Brain metabolites in adult zebrafish given an antimicrobial cocktail versus untreated controls

Adult zebrafish were kept in autoclaved facility water, either plain or with penicillin, streptomycin, kanamycin, ampicillin and the antifungal amphotericin B added, to deplete the gut microbiota. Whole brains were then extracted and profiled by HILIC LC-MS in negative ion mode. The wider study asks how loss of gut microbes changes host metabolism, particularly fat build-up in the liver.

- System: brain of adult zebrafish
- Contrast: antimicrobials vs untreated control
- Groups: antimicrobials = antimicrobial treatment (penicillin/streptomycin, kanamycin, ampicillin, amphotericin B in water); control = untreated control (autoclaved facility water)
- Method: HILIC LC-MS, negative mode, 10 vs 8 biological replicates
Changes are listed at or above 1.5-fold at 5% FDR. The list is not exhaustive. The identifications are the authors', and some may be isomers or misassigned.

Of 134 compounds compared, 3 were higher and 11 lower in “antimicrobials” than in “control”.

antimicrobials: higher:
Compound,Fold,Same direction in,q
N-Formylmethionine,2.3-fold,10/10,7e-05
Tyrosine,2.2-fold,10/10,0.001
Ornithine,1.5-fold,10/10,0.007

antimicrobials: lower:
Molecule,Fold,Same direction in,q
N6-Isopentenyladenine,2.6-fold,10/10,0.03
2-Methylpropanal,2.4-fold,10/10,0.001
Gluconic acid,1.8-fold,9/10,0.03
Galactitol,1.8-fold,9/10,0.01
Sorbitol,1.8-fold,9/10,0.01
Isoleucine,1.8-fold,10/10,0.0004
2-Hydroxy-4-(methylthio)butyric acid,1.6-fold,9/10,0.05
Norleucine,1.6-fold,10/10,0.001
Valine,1.5-fold,10/10,0.002
Proline,1.5-fold,10/10,0.004
Leucine,1.5-fold,10/10,0.002

N-formylmethionine, the formylated amino acid that starts protein synthesis in bacteria and mitochondria, is higher in treated brains, while the branched-chain amino acids isoleucine, valine and leucine are modestly lower. Sorbitol and galactitol show the same drop, and as isomers they are probably one signal that could not be told apart. The same caution applies to the leucine isomers, including norleucine.